## Bacteroides thetaiotaomicron BT_2082, OMP_b-brl_2 domain-containing protein

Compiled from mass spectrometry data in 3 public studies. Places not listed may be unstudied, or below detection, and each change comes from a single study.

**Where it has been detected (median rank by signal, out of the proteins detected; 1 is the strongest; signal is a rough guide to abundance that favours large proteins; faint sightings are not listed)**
cultured cells: #1500 of 2200 (1 study)

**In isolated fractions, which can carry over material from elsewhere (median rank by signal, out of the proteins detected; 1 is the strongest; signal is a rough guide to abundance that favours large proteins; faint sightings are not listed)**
cultured cells, outer membrane vesicles: #190 of 760 (1 study)
cultured cells, membranes: #840 of 3200 (1 study)

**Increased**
glucose-6-phosphate dehydrogenase (BT1221) deletion vs wild type — outer membrane vesicles from cultures of Bacteroides thetaiotaomicron VPI-5482 — 3.7-fold (n=5)
BT1221 (G6PDH) deletion vs wild type — whole cells of Bacteroides thetaiotaomicron VPI-5482 — 1.5-fold (n=6)
rokA (glucokinase) deletion vs wild type — whole cells of Bacteroides thetaiotaomicron VPI-5482 — 2.4-fold (n=5)

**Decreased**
ppGpp0 in rokA deletion vs rokA deletion alone — whole cells of Bacteroides thetaiotaomicron VPI-5482 — 1.6-fold (n=5)